Homo sapiens SUMF1, Formylglycine-generating enzyme

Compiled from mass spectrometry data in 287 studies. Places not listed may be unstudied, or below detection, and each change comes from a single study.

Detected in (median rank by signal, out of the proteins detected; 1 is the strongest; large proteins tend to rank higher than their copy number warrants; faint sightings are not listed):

bone marrow stromal stem cells	#270 of 3700 (1 study)
cultured adipocytes	#950 of 6000 (1 study)
Huh7 cells (Homo sapiens with Dengue virus)	#630 of 1800 (1 study)
Huh7 cells (Homo sapiens with Poliovirus)	#730 of 1800 (1 study)
Huh7 cells (Homo sapiens with Zika virus)	#760 of 1800 (1 study)
blood outgrowth endothelial cells	#2000 of 8300 (1 study)
liver endothelial cells	#2200 of 8400 (1 study)
kidney tubules	#1700 of 5000 (1 study)
melanoma cells	#2100 of 7400 (1 study)
skin fibroblasts	#2100 of 6700 (2 studies, 1700 to 2400)
aortic endothelial cells	#2400 of 8600 (1 study)
NCI-H292 cells	#2100 of 6000 (1 study)
iPSC-derived astrocytes	#2300 of 6800 (4 studies, 2100 to 4500)
cardiac endothelial cells	#2500 of 8400 (1 study)
kidney endothelial cells	#2600 of 8500 (1 study)
valve interstitial cells	#2400 of 7600 (1 study)
endothelial colony forming cells	#2500 of 8300 (1 study)
HCC1937 cells	#1800 of 4100 (1 study)
HLE-B3 cells	#1900 of 4600 (1 study)
endometrium	#1800 of 4000 (1 study)
lung endothelial cells	#2700 of 8500 (1 study)
EA.hy926 cells	#2700 of 7900 (2 studies, 2400 to 2900)
BJ fibroblasts	#1500 of 2500 (1 study)
synovial fibroblasts	#2400 of 6000 (1 study)
iPSC-derived endothelial cells	#2600 of 6700 (1 study)
brain endothelial cells	#2900 of 8500 (1 study)
T47D cells	#2200 of 4800 (4 studies, 1900 to 4000)
articular chondrocytes	#2700 of 7200 (1 study)
HUVEC	#2800 of 7500 (4 studies, 2700 to 5000)
choroid plexus organoids	#2600 of 6300 (1 study)
monocyte-derived macrophages	#2500 of 5700 (6 studies, 1800 to 3300)
placenta	#1700 of 2500 (1 study)
Capan-2 cells	#1700 of 2400 (1 study)
mesenchymal stem cells	#3000 of 7500 (1 study)
EBC-1 cells	#2500 of 5000 (2 studies, 2000 to 3000)
monocytes	#2000 of 3100 (2 studies, 1600 to 2400)
dermal fibroblasts	#2800 of 5800 (6 studies, 1800 to 3800)
HFFF-TERT fibroblasts (Homo sapiens with human cytomegalovirus)	#2700 of 5800 (1 study)
iPSC-derived macrophages	#2700 of 5300 (3 studies, 1400 to 3400)
internal thoracic artery endothelial cells	#2000 of 3000 (1 study)
bone marrow mesenchymal stromal cells	#2600 of 4800 (2 studies, 2100 to 3200)
OMM2.3 cells	#2200 of 3300 (1 study)
organotypic epidermis	#3100 of 6700 (1 study)
dental pulp stem cells	#2500 of 4400 (1 study)
astrocytes	#2700 of 4800 (2 studies, 2100 to 3200)
brain microvascular endothelial cells	#2700 of 4900 (5 studies, 2200 to 3300)
skin tumor	#3100 of 6500 (1 study)
aortic smooth muscle cells	#2800 of 5300 (1 study)
MRC-5 cells (Homo sapiens with Simian adenovirus Y25 with Severe acute respiratory syndrome coronavirus 2)	#3000 of 5900 (1 study)
HT-1080 cells	#3500 of 8200 (3 studies, 3500 to 4000)
cholangiocytes	#3400 of 7500 (1 study)
SUM159PT cells	#3100 of 6400 (1 study)
colon cancer cells	#3100 of 6100 (1 study)
colorectal adenoma	#3100 of 6300 (2 studies)
Flp-In T-REx 293 cells	#3600 of 8300 (1 study)
MRC-5 cells	#3000 of 5900 (1 study)
RERF-LC-KJ cells	#2300 of 3300 (1 study)
granulosa cells	#3000 of 5700 (1 study)
hepatic stellate cells	#3300 of 6400 (1 study)
CaOV3 cells	#2900 of 5000 (1 study)
N/TERT-1 keratinocytes	#3400 of 6900 (1 study)
SK-N-BE(2) cells	#3600 of 7600 (1 study)
fibroblasts (Homo sapiens with Murine respirovirus)	#3500 of 7300 (1 study)
colon organoids	#3400 of 6800 (1 study)
foreskin fibroblasts	#3000 of 5100 (2 studies, 1900 to 4000)
THP-1 cells	#3300 of 6400 (3 studies, 2100 to 4500)
HK-2 cells	#2800 of 4600 (2 studies, 2500 to 3100)
astrocytes (Homo sapiens with Human immunodeficiency virus 1 with Severe acute respiratory syndrome coronavirus 2)	#3100 of 5600 (1 study)
KM12C cells	#3500 of 6800 (1 study)
temporal artery	#2700 of 4200 (1 study)
mammary epithelial and breast cancer cell lines	#2800 of 4300 (1 study)
coronary artery endothelial cells	#2900 of 4800 (2 studies, 2500 to 3300)
PC-3 cells	#3500 of 6900 (7 studies, 1700 to 5000)
astrocytes (Homo sapiens with Severe acute respiratory syndrome coronavirus 2)	#3200 of 5600 (1 study)
induced pluripotent stem cells	#3800 of 7800 (3 studies, 3100 to 4500)
fibroblasts	#3500 of 6800 (5 studies, 2500 to 5000)
jejunal enteroids	#3500 of 6700 (1 study)
pancreatic cancer cells	#2700 of 4000 (1 study)
macrophages	#2700 of 3900 (1 study)
HEK293 cells	#4000 of 8400 (6 studies, 1700 to 7500)
skin organoid epidermis	#3700 of 7100 (1 study)
iPSC-derived astrocytes (Homo sapiens with JC polyomavirus)	#3800 of 7600 (1 study)
microglia	#3700 of 7200 (1 study)
ARPE-19 cells	#4000 of 8300 (1 study)
KM12SM cells	#3600 of 6700 (1 study)
Kasumi-1 cells	#2900 of 4200 (1 study)
ovarian tumor	#4000 of 8100 (2 studies, 3600 to 4400)
AML cells	#3600 of 6300 (2 studies, 3400 to 3800)
dermal lymphatic endothelial cells	#3100 of 4600 (1 study)
THP-1 macrophages	#3400 of 5600 (1 study)
renal proximal tubular epithelial cells (Homo sapiens with BK polyomavirus)	#3600 of 6400 (1 study)
renal proximal tubular epithelial cells	#3600 of 6400 (1 study)
lung tumor	#3700 of 6800 (2 studies, 3500 to 4000)
liver metastasis	#3800 of 7000 (1 study)
A549 cells	#3900 of 7200 (3 studies, 3500 to 5500)
LPS141 cells	#3700 of 6600 (1 study)
SK-MEL-2 cells	#3700 of 6600 (1 study)
liver sinusoidal endothelial cells	#3800 of 6800 (1 study)
DKFZ-BT66 cells	#3500 of 5700 (1 study)
MEG-01 cells	#4000 of 7300 (2 studies, 3500 to 4500)
iPSC-derived cardiomyocytes	#4900 of 11000 (1 study)
AGS cells	#3400 of 5300 (3 studies, 3100 to 3500)
MCF-7 cells	#4300 of 8000 (3 studies, 3400 to 5100)
LNCaP cells	#3900 of 6600 (3 studies, 600 to 4000)
Calu-3 cells	#4100 of 7400 (2 studies, 3500 to 4800)
pericytes (Homo sapiens with Severe acute respiratory syndrome coronavirus 2)	#3900 of 6500 (1 study)
placenta barrier model	#4000 of 7000 (1 study)
kidney	#3800 of 6400 (1 study)
SW1463 cells	#4500 of 8600 (1 study)
Hep3B2.1-7 cells	#3900 of 6600 (1 study)
fibroblasts (Homo sapiens with human cytomegalovirus)	#3900 of 6600 (1 study)
breast tumor	#3400 of 4900 (1 study)
HCT116 cells	#4300 of 7600 (10 studies, middle half 3600 to 4900)
MD55A3 cells	#4300 of 7700 (1 study)
22Rv1 cells	#3900 of 6300 (2 studies, 3600 to 4300)
colorectal tumor	#4900 of 10000 (1 study)
PEO1 cells	#3900 of 6300 (1 study)
fibroblasts (Homo sapiens with Human betaherpesvirus 5)	#4100 of 6900 (1 study)
primary hepatocytes	#3600 of 5400 (2 studies, 3400 to 3900)
IMR-90 cells	#4300 of 7500 (1 study)
MCF10A cells	#4100 of 6800 (2 studies, 3400 to 4800)
SCaBER cells	#3700 of 5400 (1 study)
Huh7 cells	#4300 of 7500 (6 studies, 710 to 5100)
HFFF2 cells	#4100 of 6700 (1 study)
U2OS cells	#4300 of 7500 (2 studies, 1900 to 6800)
pericytes (Homo sapiens with Human immunodeficiency virus 1 with Severe acute respiratory syndrome coronavirus 2)	#4000 of 6500 (1 study)
BJ-5ta cells	#4000 of 6400 (1 study)
liver	#3900 of 6100 (3 studies, 3400 to 4000)
RCC4 cells	#4000 of 6300 (1 study)
cancer-associated fibroblasts	#4100 of 6700 (2 studies, 4000 to 4200)
HepG2 cells	#4500 of 7900 (10 studies, middle half 3500 to 4700)
induced hepatocytes	#3900 of 5900 (1 study)
OVCAR-8 cells	#4100 of 6600 (1 study)
jejunal enterocytes	#4000 of 6200 (1 study)
iPSC-derived midbrain progenitor cells	#4100 of 6700 (1 study)
MDA-MB-231 cells	#4900 of 9300 (4 studies, 2900 to 6500)
jejunal mucosa	#4100 of 6400 (1 study)
BT-549 cells	#4300 of 7000 (1 study)
patient-derived tumoroids	#4200 of 6600 (1 study)
intestinal organoid monolayers (Homo sapiens with microbial community)	#4100 of 6300 (1 study)
A2780 cells	#4500 of 7600 (2 studies, 4100 to 4900)
SKOV3-IP1 cells	#4100 of 6300 (1 study)
A-498 cells	#4500 of 7400 (1 study)
AsPC-1 cells	#4300 of 6700 (1 study)
NB1 cells	#4800 of 8300 (2 studies, 4600 to 4900)
pericytes	#4200 of 6500 (1 study)
OECM-1 cells	#4300 of 6700 (1 study)
HFFF-TERT fibroblasts (Homo sapiens with Human betaherpesvirus 5)	#4700 of 7800 (1 study)
MIA PaCa-2 cells	#4900 of 8600 (1 study)
U-87 MG cells	#4700 of 7900 (2 studies, 4400 to 5100)
esophagus	#4200 of 6000 (1 study)
hESC-derived organoids	#4600 of 7200 (1 study)
Calu-3 cells (Homo sapiens with Severe acute respiratory syndrome coronavirus 2)	#4700 of 7400 (3 studies, 3400 to 4800)
MV4-11 cells	#4600 of 7400 (3 studies, 3400 to 4900)
Huh7 cells (Homo sapiens with MERS coronavirus)	#4500 of 6900 (1 study)
Huh7 cells (Homo sapiens with Severe acute respiratory syndrome coronavirus 2)	#4700 of 7600 (1 study)
WM239A cells	#4600 of 7200 (1 study)
leukemic stem/progenitor cells	#4800 of 7800 (1 study)
Caco-2 cells	#4600 of 7100 (2 studies, 4200 to 5000)
HMC3 cells	#4900 of 8100 (2 studies, 4700 to 5200)
lung	#5400 of 9800 (2 studies, 5400 to 5500)
LM2 cells	#4600 of 7100 (1 study)
CD4+ T cells	#4900 of 7700 (1 study)
NCI-H1568 cells	#4700 of 7200 (1 study)
CD34+ hematopoietic stem/progenitor cells	#4700 of 7000 (1 study)
lentoid bodies	#5300 of 8700 (1 study)
peripheral blood mononuclear cells	#4600 of 6600 (1 study)
Caco-2 cells (Homo sapiens with Severe acute respiratory syndrome coronavirus 2)	#4900 of 7400 (1 study)
synovial membrane	#4800 of 7000 (1 study)
NCI-H1975 cells	#5200 of 7900 (1 study)
SH-SY5Y cells	#5500 of 8900 (4 studies, 2800 to 6500)
RKO cells	#4900 of 7100 (2 studies, 4900 to 5000)
A375 cells	#5400 of 8000 (4 studies, 4300 to 6200)
MEL202 R625G-DEG cells	#5400 of 7900 (1 study)
KYSE-270 cells	#5600 of 8300 (1 study)
prostate cancer cells	#6200 of 9600 (1 study)
HEK293T cells	#6100 of 8900 (2 studies, 5600 to 6600)
T-REx-293 cells	#6200 of 8900 (1 study)
PSN1 cells	#6200 of 8900 (1 study)
head and neck squamous cell carcinoma tumor	#6400 of 9200 (1 study)
embryoid bodies	#6600 of 9500 (1 study)
1321N1 cells	#7100 of 11000 (1 study)
MDA-MB-468 cells	#7300 of 11000 (1 study)
SK-MEL-28 cells	#7500 of 11000 (1 study)

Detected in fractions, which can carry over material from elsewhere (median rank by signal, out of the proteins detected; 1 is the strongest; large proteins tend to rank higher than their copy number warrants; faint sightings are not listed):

colorectal cancer organoids, culture medium	#930 of 3700 (1 study)
foreskin fibroblasts, cytoplasm	#1300 of 5900 (1 study)
engineered vascular tissue, ECM-enriched extract (guanidine)	#1800 of 7800 (1 study)
engineered vascular tissue, soluble extract	#2400 of 8100 (1 study)

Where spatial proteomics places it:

endoplasmic reticulum	MRC-5 cells, fibroblasts, U2OS cells, liver, HEK293 cells, THP-1 cells, CFBE41o- cells, A549 cells
nucleus (UniProt gives endoplasmic reticulum)	NCI-H1568 cells, NCI-H1975 cells, NCI-H2009 cells, NCI-H727 cells

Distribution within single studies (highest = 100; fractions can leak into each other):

endometrium cancer cell lines 100, prostate cancer cell lines 85, soft tissue cancer cell lines 85, central nervous system cancer cell lines 77, down to bone cancer cell lines 37
HCC38 cells 100, HCC1143 cells 79, T47D cells 69, BT-20 cells 49, down to MCF7 cells 22
HCC2157 cells 100, HCC1937 cells 94, BT-549 cells 88, SUM185PE cells 73, down to MDA-MB-453 cells 41
SK-MEL-3 cells 100, SH-4 cells 76, G-361 cells 67, RPMI-7951 cells 47, down to A375 cells 31
TALL-104 cells 100, Kasumi-10 cells 82, CCRF-HSB-2 cells 68, RPMI-8402 cells 68, down to NALL-1 cells 18
HUVEC 100, iPSC-derived endothelial cells 74, induced pluripotent stem cells 18
RPE1 cells 100, HCT116 cells 58, HEK293T cells 29, U2OS cells 24
Hep3B cells 100, HuH-6 cells 54, SNU-182 cells 40, HLE cells 30, down to HuH-1 cells 4
Hep3B cells 100, Huh-6 cells 55, SNU-182 cells 40, HLE cells 30, down to HuH-1 cells 4
NCI-H1975 cells culture medium 100, NCI-H1437 cells culture medium 81, NCI-H23 cells culture medium 15

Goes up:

6 Gy irradiation (48 h) vs untreated, in PBRM1 knockout cells — human 1BR3-hTERT immortalized fibroblasts — 1.6x (n=2)
22Rv1 prostate cancer cells vs benign RWPE-1 cells, both in MEM — human 22Rv1 prostate cancer cells vs human RWPE-1 benign prostate epithelial cells — 2.9x (n=3)
doxycycline-induced EWSR1-FLI1 knockdown vs untreated — human A673 Ewing sarcoma cells with doxycycline-inducible EWSR1-FLI1 shRNA — 2.2x (n=3)
20 µM E2 vs untreated — human BT474 breast cancer cells — 2.4x (n=4)
BT-549 triple-negative breast cancer cells vs non-tumorigenic MCF-10A cells — human BT-549 breast cancer cells vs human MCF-10A breast epithelial cells — 4.4x (n=9)
1% O2 vs 20% O2 for 7 days — primary human coronary artery endothelial cells cultured for 7 days — 1.5x (n=5)
conversion into adipocyte-like cells vs non-converted fibroblasts — normal human dermal fibroblasts cultured in vitro — 2.6x (n=6)
rosiglitazone vs solvent control — adipocytes differentiated in culture from stromal vascular fraction cells of human subcutaneous adipose tissue — 2x (n=7)
WEHI-092 (10 µM, 6 h) vs DMSO — human DLD-1 colorectal cancer cells — 1.6x (n=5)
WEHI-092 (6 h) vs DMSO — human DLD-1 colorectal adenocarcinoma cells — 1.6x (n=5)
invasive carcinoma vs FOXJ1-negative epithelium — laser-microdissected epithelial cells from human fallopian tube lesions and high-grade serous carcinoma — 1.8x (n=6)
YRDC knockdown vs control knockdown, both in high threonine medium — human GSC456 glioblastoma stem cells — 1.4x (n=4)
chronic heat stress 39 °C for 1 day vs 37 °C, wild type — human HEK293T cells — 2x (n=3)
chronic heat stress 39 °C for 4 days vs 37 °C, wild type — human HEK293T cells — 2.2x (n=3)
chronic heat stress 39 °C for 4 days vs 37 °C, Hsp90α knockout — human HEK293T cells — 2.1x (n=3)
chronic heat stress 39 °C for 4 days vs 37 °C, Hsp90β knockout — human HEK293T cells — 2.2x (n=3)
14 days on 2D polystyrene vs day 0 — CD34-positive hematopoietic stem cells from mobilized peripheral blood of healthy donors, expanded in vitro — 2.1x (n=4)
14 days on 3D PDMS scaffolds vs day 0 — CD34-positive hematopoietic stem cells from mobilized peripheral blood of healthy donors, expanded in vitro — 2.1x (n=4)
miR-940 overexpression vs control pre-miR transfection — human HT-1080 fibrosarcoma cells — 1.7x (n=4)
RSL3 vs vehicle (DMSO) — human HT-1080 fibrosarcoma cells — 1.4x (n=3)
MERS-CoV infection (24 h) vs mock — human Huh7 hepatoma cells — 1.4x (n=3)
induced hepatocytes vs iPSCs, both control — induced hepatocytes differentiated from human iPSCs in culture vs human induced pluripotent stem cells — 1.7x (n=5)
iPSC-derived endothelial cells (day 21) vs undifferentiated iPSCs — human iPSC-derived endothelial cells vs human induced pluripotent stem cells — 4.1x (n=3)
day 17 of differentiation vs day 0 — human induced pluripotent stem cells differentiated into keratinocytes in culture — 2.2x (n=5)
day 10 of neuronal differentiation vs undifferentiated iPSCs — human KOLF2.1J iPSCs differentiated into neurons in culture — 2x (n=5)
day 14 of neuronal differentiation vs undifferentiated iPSCs — human KOLF2.1J iPSCs differentiated into neurons in culture — 2.1x (n=5)
day 21 of neuronal differentiation vs undifferentiated iPSCs — human KOLF2.1J iPSCs differentiated into neurons in culture — 2.2x (n=5)
day 28 of neuronal differentiation vs undifferentiated iPSCs — human KOLF2.1J iPSCs differentiated into neurons in culture — 2.2x (n=5)
day 7 of differentiation vs day 0 iPSCs — human Ff-I01 iPSCs differentiated into hepatocyte-like cells in 2D culture — 1.6x (n=3)
day 9 of differentiation vs day 0 iPSCs — human Ff-I01 iPSCs differentiated into hepatocyte-like cells in 2D culture — 1.5x (n=3)
day 11 of differentiation vs day 0 iPSCs — human Ff-I01 iPSCs differentiated into hepatocyte-like cells in 2D culture — 2.2x (n=3)
day 13 of differentiation vs day 0 iPSCs — human Ff-I01 iPSCs differentiated into hepatocyte-like cells in 2D culture — 3.3x (n=3); this study has 2 more such comparisons
LNCaP prostate cancer cells vs benign RWPE-1 cells, both in MEM — human LNCaP prostate cancer cells vs human RWPE-1 benign prostate epithelial cells — 3.7x (n=3)
STARD7 shRNA knockdown vs control shRNA — human MCF7 breast cancer cells — 2.1x (n=3)
palbociclib (7 days) vs DMSO, in serum-containing medium — human MDA-MB-231 breast cancer cells — 1.4x (n=2)
palbociclib (7 days) vs DMSO, serum-free medium for the last 24 h — human MDA-MB-231 breast cancer cells — 1.3x (n=3)
formalin-fixed paraffin-embedded vs fresh frozen preservation — WHO grade I meningioma tumour tissue from patients — 1.6x (n=8)
hydroxychloroquine vs water control — human MIA PaCa-2 pancreatic cancer cells — quantified only in HCQ (n=3)
CAF-induced MDSC vs immature dendritic cells — monocyte-derived myeloid cells from healthy human blood donors — 1.6x (n=3)
EZH2 inhibitor vs DMSO — human OCI-Ly8 diffuse large B cell lymphoma cells — 1.8x (n=4)
MEK inhibitor (72 h) vs DMSO — human high-grade serous ovarian cancer cells — 2.2x (n=3)
day 59 duct-like organoids vs day 13 pancreatic progenitors — pancreatic cells differentiated in vitro from human embryonic stem cell line HUES8 — 1.7x (n=3)
5 uM brequinar (24 h) vs DMSO — human PaTu-8988T pancreatic cancer cells — 1.3x (n=3)
PC3 prostate cancer cells vs benign RWPE-1 cells, both in MEM — human PC3 prostate cancer cells vs human RWPE-1 benign prostate epithelial cells — 4.2x (n=3)
doxycycline-induced EWSR1-FLI1 knockdown vs untreated — human RD-ES Ewing sarcoma cells with doxycycline-inducible EWSR1-FLI1 shRNA — 1.6x (n=3)
retinoic acid in 10% FBS for 6 days vs undifferentiated — human SH-SY5Y neuroblastoma cells — 2x (n=3)
retinoic acid then retinoic acid plus TPA in 10% FBS for 6 days vs undifferentiated — human SH-SY5Y neuroblastoma cells — 2x (n=3)
PMA-differentiated M0 macrophages vs undifferentiated THP-1 monocytes — PMA-differentiated human THP-1 macrophages vs human THP-1 cells — 4.4x (n=3)
2% DMSO vs N2B27 medium without DMSO — human naive pluripotent stem cells differentiated in 2D culture toward trophectoderm — 2.4x
TBXT-inhibiting DARPin D4 vs control DARPin E3_5, both with non-targeting sgRNA — human UM-Chor1 chordoma cells expressing Cas9 — 3x (n=3)
TBXT-inhibiting DARPin D4 vs control DARPin E3_5, both with IGFBP3 knockout — human UM-Chor1 chordoma cells expressing Cas9 — 2.1x (n=3)

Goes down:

ancestral SARS-CoV-2 (7 days) vs UV-inactivated ancestral virus — human Calu-3 lung adenocarcinoma cells — 1.3x (n=3)
ancestral SARS-CoV-2 (7 days) vs not infected — human Calu-3 lung adenocarcinoma cells — 1.3x (n=3)
alpha variant SARS-CoV-2 (7 days) vs not infected — human Calu-3 lung adenocarcinoma cells — 1.6x (n=3)
COX6B1 knockout vs wild type — human HEK293 cells — 1.7x (n=3)
doxycycline-induced SPG7 E409Q vs uninduced (DMSO) — human HEK cells with inducible His-tagged SPG7 — 1.6x (n=5)
cysteine-free vs cysteine-containing medium, LRRC58 siRNA — human HEK293T cells — 1.9x (n=3)
Ngn2-induced neurons (18 days) vs hiPSCs — human hiPSC-derived Ngn2-induced neurons vs human hiPSCs — 5.7x (n=2)
day 1 vs day 0 of neuronal differentiation — H9 human embryonic stem cells differentiating into induced neurons by NGN2 induction — 1.3x (n=2)
day 2 vs day 0 of neuronal differentiation — H9 human embryonic stem cells differentiating into induced neurons by NGN2 induction — 1.3x (n=2)
day 4 vs day 0 of neuronal differentiation — H9 human embryonic stem cells differentiating into induced neurons by NGN2 induction — 1.3x (n=2)
day 6 vs day 0 of neuronal differentiation — H9 human embryonic stem cells differentiating into induced neurons by NGN2 induction — 1.8x (n=2); this study has 3 more such comparisons
day 7 of neuronal induction vs undifferentiated iPSCs — human iPSC-derived cells carrying doxycycline-inducible NGN2, cultured feeder-free — quantified only in iPSC (n=3)
day 14 of neuronal induction vs undifferentiated iPSCs — human iPSC-derived cells carrying doxycycline-inducible NGN2, cultured feeder-free — quantified only in iPSC (n=3)
iPSC 201B7 vs parental dermal fibroblasts — human induced pluripotent stem cells 201B7 vs human dermal fibroblasts HDF1388 in culture — 7.1x (n=3)
apical-out suspension culture vs Matrigel culture, both in differentiation medium for 6 days — human jejunal enteroids derived from adult stem cells — 2x (n=4)
TR-57 (150 nM, 48 h) vs DMSO vehicle — human MDA-MB-231 triple-negative breast cancer cells — 1.6x (n=11)
M1 polarization (LPS + IFN-gamma) vs M2 polarization (IL-4 + IL-13) — in vitro polarized macrophages derived from blood monocytes of healthy donors — 1.7x (n=3)
enlarged cells vs contact-inhibited cells, both in palbociclib for 6 days — human RPE1 cells arrested in G1 with palbociclib — 1.3x (n=3)
CTCF degradation by IAA (24 h) vs untreated — human SEM B-cell acute lymphoblastic leukemia cells carrying an auxin-inducible degron on CTCF — 1.5x (n=3)
CTCF degradation by IAA (48 h) vs untreated — human SEM B-cell acute lymphoblastic leukemia cells carrying an auxin-inducible degron on CTCF — 2x (n=3)
10 µM TBBPA vs DMSO (8 days) — in vitro differentiated human SGBS adipocytes — 1.7x (n=4)
differentiated vs undifferentiated, wild type — human SH-SY5Y neuroblastoma cells — 2.1x (n=3)
500 nM decitabine vs untreated — human SKOV3-IP1 ovarian cancer cells — 2.5x (n=3)
100 mM ethanol for 48 h vs untreated — human VL-17A cells (HepG2 derivative overexpressing alcohol dehydrogenase and CYP2E1) — 1.5x (n=5)

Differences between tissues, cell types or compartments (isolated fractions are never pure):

embryonal carcinoma cells vs foreskin fibroblasts — Homo sapiens — quantified only in Fibroblasts (n=3)
blood outgrowth endothelial cells vs umbilical vein endothelial cells, both untreated — Homo sapiens — 1.7x higher (n=3)
embryonic stem cells vs foreskin fibroblasts — Homo sapiens — quantified only in Fibroblasts (n=3)
nuclear vs cytoplasmic fraction, mock-infected — Homo sapiens foreskin fibroblasts — 2.6x lower (n=3)
immortalized HCMEC/D3 cells vs primary HBMVEC — Homo sapiens — 2.1x lower (n=3)
HepG2 cells vs PH5CH hepatocytes — Homo sapiens — 1.7x higher (n=3)
HUVECs vs iPSCs — Homo sapiens — 5.4x higher (n=3)
KURAMOCHI vs CAOV3 cells — Homo sapiens — 2.4x lower (n=6)
PC3 vs 22RV1 cells, both vehicle controls in full medium — Homo sapiens — 3.8x higher (n=2)
fibroblast-like synoviocytes vs mesenchymal stromal cells — Homo sapiens — 2x higher (n=5)
whole adipose tissue vs stromal vascular fraction — Homo sapiens — 1.5x higher (n=7)